## Caenorhabditis elegans Small ribosomal subunit protein mS23 (mrps-23)

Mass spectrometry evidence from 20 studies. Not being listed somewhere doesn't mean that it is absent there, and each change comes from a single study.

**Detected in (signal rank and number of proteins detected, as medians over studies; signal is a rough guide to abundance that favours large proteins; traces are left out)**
L4 larva | no. 1800 of 6000 (1 study)
gonad | no. 1200 of 2500 (1 study)
larva | no. 1400 of 3300 (1 study)
whole body | no. 1800 of 5200 (6 studies, 1500 to 2900)
intestine | no. 1200 of 1800 (1 study)
whole organism | no. 2000 of 4500 (5 studies, 980 to 2900)
whole animal | no. 2300 of 5000 (3 studies, 1500 to 2300)
young adult | no. 2600 of 5200 (2 studies, 1900 to 3300)
dauer larva | no. 2000 of 3100 (1 study)

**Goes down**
adult day 10 vs adult day 1 [single whole adult Caenorhabditis elegans worms]: 1.7× (n=10)
adult day 5 vs adult day 1 [single whole adult Caenorhabditis elegans worms]: 1.7× (n=11)
added Hsp17 vs no added chaperone [soluble fraction of lysate from non-synchronized hsp-17 deletion Caenorhabditis elegans heated at 37 °C]: 1.9× (n=4)
day 5 vs day 1 of adulthood, wild type [whole adult C. elegans worms]: 2× (n=4)
day 15 vs day 1 of adulthood, wild type [whole adult C. elegans worms]: 2.1× (n=4)

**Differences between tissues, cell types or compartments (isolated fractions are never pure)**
gonad vs intestine, single-worm tissue [Caenorhabditis elegans]: 4.6× higher (n=6)
gonad vs intestine [Caenorhabditis elegans]: 2.4× higher (n=3)